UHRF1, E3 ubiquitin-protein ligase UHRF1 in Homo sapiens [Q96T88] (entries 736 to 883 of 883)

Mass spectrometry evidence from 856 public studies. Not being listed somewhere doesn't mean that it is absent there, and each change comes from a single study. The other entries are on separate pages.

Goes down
- human pancreatic ductal adenocarcinoma cells | sotorasib (3 days) vs DMSO | 1.8x (n=3)
- human pancreatic ductal adenocarcinoma cells | sotorasib (5 days) vs DMSO | 2.1x (n=3)
- pancreatic cells differentiated in vitro from human embryonic stem cell line HUES8 | day 59 duct-like organoids vs day 13 pancreatic progenitors | 1.4x (n=3)
- human PC3 cells | compound T (48 h) vs DMSO | 4.7x (n=3)
- human PC-3 prostate cancer cells | β-boswellic acid (50 µM, 48 h) vs untreated | 6.8x (n=3)
- patient-derived organoids from metastatic prostate cancer (line B110L) | olaparib plus abiraterone (24 h) vs untreated | 1.5x (n=2)
- human RC-K8 lymphoma cell clones | ZNF217 knockout vs wild type | 1.8x (n=4)
- human ReNcell neural stem cells differentiated into neurons | day 3 vs day 0 of neuronal induction, 2D culture | 5.2x (n=2)
- human ReNcell neural stem cells differentiated into neurons | day 8 vs day 0 of neuronal induction, 2D culture | 5.1x (n=2)
- human ReNcell neural stem cells differentiated into neurons | day 18 vs day 0 of neuronal induction, 2D culture | 4.1x (n=2)
- human ReNcell neural stem cells differentiated into neurons | day 3 vs day 0 of neuronal induction, 3D culture | 2.9x (n=2); this study has 2 more such comparisons
- human RPE1 cells arrested in G1 with palbociclib | palbociclib 6 days vs 2 days | 1.7x (n=3)
- human RWPE-1 benign prostate epithelial cells | KSFM vs MEM culture medium in RWPE-1 cells | 2x (n=3)
- human SH-SY5Y neuroblastoma cells | retinoic acid (7 days) vs vehicle | 3.8x (n=3)
- human SH-SY5Y neuroblastoma cells | heterozygous USP7 knockout vs wild type, undifferentiated | 1.6x (n=3)
- human SH-SY5Y neuroblastoma cells | differentiated vs undifferentiated, wild type | 1.9x (n=3)
- human SH-SY5Y neuroblastoma cells | FT671 vs DMSO, undifferentiated | 2.1x (n=3)
- human SH-SY5Y neuroblastoma cells | retinoic acid then retinoic acid plus TPA in 10% FBS for 6 days vs undifferentiated | 3.4x (n=3)
- human SH-SY5Y neuroblastoma cells | retinoic acid then retinoic acid plus TPA in 3% FBS for 6 days vs undifferentiated | 2.6x (n=3)
- human SH-SY5Y neuroblastoma cells | differentiation for 10 days vs undifferentiated, wild type | 17x (n=3)
- human SKBR3 cells | 10-fold excess cysteine vs complete medium (24 h) | 1.6x (n=3)
- patient-derived SU-DIPGXIII diffuse midline glioma cells | FB23-2 (8 µM, 24 h) vs DMSO | 4.7x (n=3)
- human SW1222 colorectal cancer cells | hypoxia vs normoxia, both at pH 6.4 | 2.9x (n=3)
- human SW1222 colorectal cancer cells | acidic pH 6.4 vs pH 7.4, both in hypoxia | 2.4x (n=3)
- human SW620 colorectal adenocarcinoma cells vs human SW480 colorectal adenocarcinoma cells | SW620 vs SW480 cells | 1.4x (n=3)
- in vitro stimulated primary human T cells | chronic vs acute stimulation at day 8 | 2.2x (n=3)
- intact dorsal forebrain-enriched telencephalic organoids grown from human H9 embryonic stem cells | day 60 vs day 40 | 1.4x (n=3)
- human THP-1 cells | Semliki Forest virus infection vs mock | 1.6x (n=4)
- PMA-differentiated human THP-1 cells expressing dCas9-KRAB (CRISPRi) | LPS (100 ng/ml, 8 h) vs unstimulated | 1.6x (n=6)
- human THP-1 monocytic cells | 40 nM bis-HTE-dd-cGAMP for 18 h vs untreated | 1.8x (n=4)
- PMA-differentiated human THP-1 macrophages vs human THP-1 cells | PMA-differentiated M0 macrophages vs undifferentiated THP-1 monocytes | 17x (n=3)
- human U2OS osteosarcoma cells | Nutlin-3a (24 h) vs DMSO, in parental cells | 2.9x (n=10)
- human U2OS osteosarcoma cells | Nutlin-3a (24 h) vs DMSO, in RFX7 knock-out cells | 2.5x (n=10)
- human U-2 OS osteosarcoma cells | CPSF6 knockdown vs non-silencing control, both at 37 °C | 1.5x (n=4)
- human U-2 OS osteosarcoma cells | CPSF6 knockdown vs non-silencing control, both at 39 °C | 1.7x (n=4)
- primary human umbilical vein endothelial cells (HUVEC) cultured in vitro | 1 mM glyoxal (48 h) vs untreated | 2.4x (n=4)
- human UM-Chor1 chordoma cells expressing Cas9 | TBXT-inhibiting DARPin D4 vs control DARPin E3_5, both with IGFBP3 knockout | 2.4x (n=3)
- human VL-17A cells (HepG2 derivative overexpressing alcohol dehydrogenase and CYP2E1) | 100 mM ethanol for 48 h vs untreated | 3.4x (n=5)
- human WaGa Merkel cell carcinoma cells | TA shRNA knockdown vs no knockdown, both with doxycycline for 9 days | 13x (n=3)
- human WaGa Merkel cell carcinoma cells | TA shRNA knockdown vs wild type (10 days) | 3.3x (n=3)
- human WERI-RB1 retinoblastoma cells | etoposide-resistant WERI-ETOR vs parental WERI-RB1 | 1.8x (n=5)
- human WI-38 fibroblast cells | aging vs control | 7.6x

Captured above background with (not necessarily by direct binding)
- anti-EED pull-downs from human fibroblasts vs anti-IgG pull-downs from human fibroblasts | EED pull-down vs IgG control, cycling cells | 2.9x (n=3)
- streptavidin pull-downs of BioID-labelled proteins from human Flp-In T-REx 293 cells | PIH1D1 BioID vs EGFP BioID, with FBS | quantified only in PIH1D1 FBS (n=3)
- streptavidin pull-downs of BioID-labelled proteins from human Flp-In T-REx 293 cells | RPAP3 BioID vs EGFP BioID, with FBS | quantified only in RPAP3 FBS (n=3)
- streptavidin pull-downs of BioID-labelled proteins from human Flp-In T-REx 293 cells | RPAP3 BioID vs EGFP BioID, starvation | 2.2x (n=3)
- streptavidin pull-downs of BioID-labelled proteins from human Flp-In T-REx 293 cells | UXT BioID vs EGFP BioID, starvation | 2.3x (n=3)
- tagged-bait pull-downs from human Flp-In T-REx 293 cells | ADAR1 p150 wild-type bait vs GFP control bait, interferon treated | 7.5x (n=3)
- anti-HA pull-downs from formaldehyde-crosslinked human HAP1 cells | SRBD1-HA pull-down vs parental cells without HA tag | 2.2x (n=4)
- streptavidin pull-downs of biotinylated nuclear proteins from human HCT116 cells | RBM42-APEX2 pull-down vs parental control without APEX2, untreated | 2.8x (n=3)
- streptavidin pull-downs of biotinylated nuclear proteins from human HCT116 cells | RBM42-APEX2 pull-down vs parental control without APEX2, both etoposide-treated | 2.7x (n=3)
- anti-DDX5 immunoprecipitates from human HCT116 cells | DDX5 IP vs IgG IP, mock-infected | quantified only in Mock DDX5 (n=2)
- anti-DDX5 immunoprecipitates from human HCT116 cells | DDX5 IP vs IgG IP, SINV-infected | quantified only in SINV DDX5 (n=3)
- streptavidin pull-downs from human HCT116 cells | RPN11-tag pull-down vs untagged wild-type control, both crosslinked | 2.1x (n=2)
- nascent DNA iPOND pull-downs from human HCT116 cells | EdU-biotin nascent DNA pull-down vs no biotin-azide control | quantified only in untreated (n=3)
- GFP-Trap pull-downs from nuclear-enriched extracts of human HEK293 Flp-In T-REx cells | eGFP-FAN1 pull-down vs parental cells without GFP-FAN1 | 9.4x (n=4)
- pull-downs with recombinant AMP-Rlig1 from lysates of human HEK293 Rlig1-knockout cells vs pull-downs with beads alone from lysates of human HEK293 Rlig1-knockout cells | AMP-Rlig1 pull-down vs bead control, menadione-treated cells | 6.5x (n=3)
- pull-downs with recombinant K57A-Rlig1 from lysates of human HEK293 Rlig1-knockout cells vs pull-downs with beads alone from lysates of human HEK293 Rlig1-knockout cells | K57A-Rlig1 pull-down vs bead control, menadione-treated cells | 3x (n=3)
- probe-labelling pull-downs from human HEK293 MSR cells | 1 uM Rabazi probe vs 1 uM rabeprazole without azide | 4.3x (n=3)
- probe-labelling pull-downs from human HEK293 MSR cells | 10 uM Rabazi probe vs 10 uM rabeprazole without azide | 5.2x (n=3)
- human HEK293T cells, nucleus proximity-labeling samples | BmTyr with Cu labeling vs untransfected | 21x (n=3)
- streptavidin pull-downs of biotinylated proteins from human HEK293T cells | N-terminal BirA-PAX3-FOXO1 proximity labelling vs BirA alone | 5x (n=4)
- streptavidin pull-downs of biotinylated proteins from human HEK293T cells | C-terminal BirA-PAX3-FOXO1 proximity labelling vs BirA alone | 5.9x (n=4)
- anti-GFP chromatin pull-downs from human HEK293T cells with doxycycline-induced GFP-tagged protein | ZBTB11-GFP pull-down vs GFP alone | quantified only in ZBTB11-GFP (n=2)
- anti-GFP chromatin pull-downs from human HEK293T cells with doxycycline-induced GFP-tagged protein | ZBTB7A-GFP pull-down vs GFP alone | quantified only in ZBTB7A-GFP (n=2)
- streptavidin pull-downs from human 293T cells expressing TurboID | TurboID-FOXD1 pull-down vs TurboID alone | 4.7x (n=3)
- streptavidin-bead pull-downs from human HEK293T cell lysate | nucleosome pull-down vs empty beads | 17x (n=3)
- streptavidin-bead pull-downs from human HEK293T cell lysate | chromatosome (unmodified H1.2) pull-down vs empty beads | 18x (n=3)
- antisense-oligonucleotide pull-downs from UV-crosslinked human umbilical vein endothelial cell (HUVEC) lysate | PCAT19 antisense oligonucleotide pull-down vs scrambled oligonucleotide control | 9.5x (n=6)
- RIME pull-downs from human OCI-Ly7 lymphoma cells | anti-BCOR pull-down vs rabbit IgG, DMSO-treated cells | 3.1x (n=4)
- RIME pull-downs from human OCI-Ly7 lymphoma cells | anti-PCGF6 pull-down vs rabbit IgG, DMSO-treated cells | 3.3x (n=4)
- anti-FLAG pull-downs from human SW620 colon cancer cells | Flag-Tet2CD pull-down vs empty vector pull-down | 2.1x (n=3, technical repeats)
- nucleic acid affinity pull-downs from lysates of human THP-1 cells | double-stranded ISD vs single-stranded ISD DNA | 5.7x (n=3)
- anti-GFP pull-downs from human U2OS (FRT) XPC-knockout cells expressing GFP-tagged proteins | XPC-GFP pull-down vs GFP-NLS pull-down, both UV-C irradiated | 2.7x (n=4)
- EdU-labelled nascent chromatin captured by iPOC from human U2OS cells | EdU-labelled nascent chromatin capture vs no-EdU control | 4.9x (n=6)
- anti-telomere-factor ChIP pull-downs of crosslinked chromatin from human U2OS cells | TRF2 ChIP vs IgG ChIP | 4.5x (n=4)
- anti-telomere-factor ChIP pull-downs of crosslinked chromatin from human U2OS cells | ZBTB48 ChIP vs IgG ChIP | 3x (n=4)
- anti-TRF2 ChIP from crosslinked human U2OS cells vs anti-IgG ChIP from crosslinked human U2OS cells | TRF2 ChIP vs IgG ChIP | 3.4x (n=4)
- streptavidin pull-downs after antibody-targeted ProtA-Turbo biotinylation in human U937 cells | H3K9me3-targeted ProtA-Turbo vs IgG-targeted control | 8x (n=3)

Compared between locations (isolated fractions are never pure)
- Homo sapiens | cancer-associated fibroblasts vs cancer cell lines | 2.5x lower (n=3)
- microdissected layers of human developing neocortex | cortical plate vs ventricular zone | 21x lower (n=4, technical repeats)
- Homo sapiens cultured cells | nucleus vs cytoplasm in mock-infected cells | 29x higher (n=4)
- Homo sapiens | foreskin fibroblasts vs HS980 embryonic stem cells | 1.5x lower (n=3)
- Homo sapiens | immortalized HCMEC/D3 cells vs primary HBMVEC | 1.7x higher (n=3)
- Homo sapiens | HCT116 vs HCT15 cells, both with BSA vehicle | 1.9x higher (n=6)
- Homo sapiens HEK293F cells | nuclear fraction vs cytoplasmic fraction | 8.2x higher (n=4)
- human HEK293T cells expressing cleavable epitope-tagged SEC61b | microsomes vs cell lysate | 1.6x lower (n=3)
- Homo sapiens | HUVECs vs iPSCs | 6.8x lower (n=3)
- Homo sapiens | hiPS cells vs HEK293 cells, both carrying inducible KRAB-dCas9 | 4.7x lower (n=3)
- extracellular vesicles from conditioned medium of human Jurkat cells | 100,000 g pellet vs 10,000 g pellet | 2.3x lower (n=3)
- Homo sapiens | MCF-7 vs HEK293 cells | 1.5x lower (n=3)
- human neural stem cells | nucleus vs whole cell input | 4.7x higher (n=4)
- human neural stem cells | nucleus vs cytosol | 33x higher (n=4)
- Homo sapiens | hSYN1::dTomato+ neurons vs SOX2::EGFP+ progenitors at day 40 | 3.6x lower (n=3)
- Homo sapiens | hSYN1::dTomato+ neurons vs SOX2::EGFP+ progenitors at day 60 | 3.5x lower (n=3)
- Homo sapiens | hSYN1::dTomato+ neurons vs SOX2::EGFP+ progenitors at day 90 | 3x lower (n=3)
- Homo sapiens | hSYN1::dTomato+ neurons vs SOX2::EGFP+ progenitors at day 120 | 3.4x lower (n=3)
- Homo sapiens | PC3 vs 22RV1 cells, both vehicle controls in full medium | 2.8x higher (n=2)
- Homo sapiens | RKO cells vs iPSCs | 1.3x higher (n=3)
- Homo sapiens cell surface | RS4;11 B-ALL cells vs EBV B lymphoblastoid cells | 15x higher (n=3)
- Homo sapiens | SCC-25 cells vs HSC-6 cells | 4.8x lower (n=3)
- Homo sapiens | skull vs pelvis | 1.6x lower (n=15)
- Homo sapiens | skull vs vertebra | 1.6x lower (n=15)

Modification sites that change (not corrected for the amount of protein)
- K303 ubiquitylation (diGly remnant) (Q96T88): human HAP1 cells | azacytidine (4 h) vs cytidine (4 h) | 8.4x higher (n=3)
- K306 ubiquitylation (diGly remnant) (Q96T88): human HAP1 cells | azacytidine (4 h) vs cytidine (4 h) | 4.7x higher (n=3)
- K500 acetylation (Q96T88): human HAP1 cells | HDAC3 knockout with catalytically inactive HDAC3 vs wild type | 1.4x higher (n=3)
- K500 ubiquitylation (diGly remnant) (Q96T88): human HAP1 cells | azacytidine (4 h) vs cytidine (4 h) | 4.8x higher (n=3)
- S165 phosphorylation (Q96T88): human 5637 bladder cancer cells | hypoxia and glucose deprivation vs normoxia and glucose-replete | 2.3x higher (n=3)
- S287 phosphorylation (Q96T88): human JMSU1 bladder cancer cells | erdafitinib-resistant vs parental | 3.2x lower (n=3)
- S287 phosphorylation (Q96T88): human RPE1 epithelial cells | DYRK1B-SFB overexpression (doxycycline, 36 h) vs DYRK1B control line | 1.4x lower (n=2)
- S287 phosphorylation (Q96T88): human RPE-1 retinal pigment epithelial cells | DYRK1A(WT)-SFB overexpression vs parental | 2.9x lower (n=4)
- S287 phosphorylation (Q96T88): human RPE-1 retinal pigment epithelial cells | kinase-dead DYRK1A(K188R)-SFB vs wild-type DYRK1A-SFB overexpression | 2.7x higher (n=4)
- S393 phosphorylation (Q96T88): human pancreatic ductal adenocarcinoma cells | copanlisib plus subasumstat (24 h) vs vehicle control (24 h) | 2.8x lower (n=3)
- S639 phosphorylation (Q96T88): human A549 cells | HBSS starvation (1 h) vs fed DMEM | 2x lower (n=6)
- S639 phosphorylation (Q96T88): human BL-2 Burkitt lymphoma cells | 30 min anti-IgM stimulation vs unstimulated, both with DMSO solvent | 1.7x lower (n=2)
- S639 phosphorylation (Q96T88): human MIA PaCa-2 pancreatic cancer cells | MRTX1257 (24 h) vs DMSO | 1.9x lower (n=4)
- S639 phosphorylation (Q96T88): human PANC-1 pancreatic carcinoma cells | vvDD-IL2 vaccinia virus infection vs mock | 1.4x lower (n=4)
- S639 phosphorylation (Q96T88): human pancreatic ductal adenocarcinoma cells | copanlisib (24 h) vs vehicle control (24 h) | 2.5x lower (n=3)
- S639 phosphorylation (Q96T88): human pancreatic ductal adenocarcinoma cells | copanlisib plus subasumstat (24 h) vs vehicle control (24 h) | 2.3x lower (n=3)
- S651 phosphorylation (Q96T88): human retinal pigment epithelial cells | USP7 inhibitor (2 h) vs untreated | 1.3x higher (n=3)
- S651 phosphorylation (Q96T88): human retinal pigment epithelial cells | okadaic acid vs untreated | 1.8x higher (n=3)
- S657 phosphorylation (Q96T88): human pluripotent stem cells differentiating into cerebral organoids | 4 days vs 0 min of differentiation | 2x higher (n=4)
- S657 phosphorylation (Q96T88): human pluripotent stem cells differentiating into cerebral organoids | 8 days vs 0 min of differentiation | 1.8x higher (n=4)
- S657 and/or S661 phosphorylation (Q96T88): human BL-2 Burkitt lymphoma cells | 30 min anti-IgM stimulation vs unstimulated, both with DMSO solvent | 2.1x lower (n=2)
- S657 and/or S661 phosphorylation (Q96T88): human retinal pigment epithelial cells | USP7 inhibitor (2 h) vs untreated | 1.6x higher (n=3)
- S657 and/or S661 phosphorylation (Q96T88): human retinal pigment epithelial cells | USP7 inhibitor (4 h) vs untreated | 3.3x higher (n=2)
- S91 phosphorylation (Q96T88): human NCI-H358 lung cancer cells | MRTX1257 (24 h) vs DMSO | 2.7x lower (n=4)
- S91 phosphorylation (Q96T88): human foreskin fibroblast HFF-1 cells | monkeypox virus infection (24 h) vs mock | 1.5x higher (n=5)
- S91 phosphorylation (Q96T88): human MIA PaCa-2 pancreatic cancer cells | MRTX1257 (24 h) vs DMSO | 2.4x lower (n=4)
- S91 phosphorylation (Q96T88): human pancreatic ductal adenocarcinoma cells | copanlisib (24 h) vs vehicle control (24 h) | 2x lower (n=3)
- S91 phosphorylation (Q96T88): human pancreatic ductal adenocarcinoma cells | copanlisib plus subasumstat (24 h) vs vehicle control (24 h) | 1.9x lower (n=3)
- S91 phosphorylation (Q96T88): human retinal pigment epithelial cells | USP7 inhibitor (2 h) vs untreated | 1.8x lower (n=3)
- S91 phosphorylation (Q96T88): human retinal pigment epithelial cells | USP7 inhibitor (4 h) vs untreated | 1.7x lower (n=2)
- S91 phosphorylation (Q96T88): human RPE1 epithelial cells | DYRK1B-SFB overexpression (doxycycline, 36 h) vs DYRK1B control line | 1.4x lower (n=2)
- S91 phosphorylation (Q96T88): human RPE-1 retinal pigment epithelial cells | DYRK1A(WT)-SFB overexpression vs parental | 3.3x lower (n=4)
- S91 phosphorylation (Q96T88): human RPE-1 retinal pigment epithelial cells | kinase-dead DYRK1A(K188R)-SFB vs wild-type DYRK1A-SFB overexpression | 2.8x higher (n=4)
- S91 phosphorylation (Q96T88): human pluripotent stem cells differentiating into cerebral organoids | 8 days vs 0 min of differentiation | 1.9x lower (n=4)
- S91 phosphorylation (Q96T88): human SW-480 colorectal adenocarcinoma cells | LB-100 (4 µM, 12 h) vs untreated | 1.7x lower (n=4)
- S91 phosphorylation (Q96T88): human SW837 colorectal cancer cells | MRTX1257 (24 h) vs DMSO | 1.8x lower (n=4)
- S91 phosphorylation (Q96T88): human SW837 colorectal cancer cells | MRTX1257 (72 h) vs DMSO | 1.4x lower (n=4)
- S95 phosphorylation (Q96T88): human pancreatic ductal adenocarcinoma cells | copanlisib (24 h) vs vehicle control (24 h) | 1.8x lower (n=3)
- S95 phosphorylation (Q96T88): human pancreatic ductal adenocarcinoma cells | copanlisib plus subasumstat (24 h) vs vehicle control (24 h) | 1.7x lower (n=3)
- S95 phosphorylation (Q96T88): human retinal pigment epithelial cells | USP7 inhibitor (2 h) vs untreated | 1.5x lower (n=3)
- S95 phosphorylation (Q96T88): human retinal pigment epithelial cells | USP7 inhibitor (4 h) vs untreated | 1.8x lower (n=2)
- T93 phosphorylation (Q96T88): human pancreatic ductal adenocarcinoma cells | copanlisib (24 h) vs vehicle control (24 h) | 2.5x lower (n=3)
- T93 phosphorylation (Q96T88): human pancreatic ductal adenocarcinoma cells | copanlisib plus subasumstat (24 h) vs vehicle control (24 h) | 2.3x lower (n=3)
- T93 phosphorylation (Q96T88): human retinal pigment epithelial cells | USP7 inhibitor (2 h) vs untreated | 1.5x lower (n=3)
- T93 phosphorylation (Q96T88): human retinal pigment epithelial cells | USP7 inhibitor (4 h) vs untreated | 1.7x lower (n=2)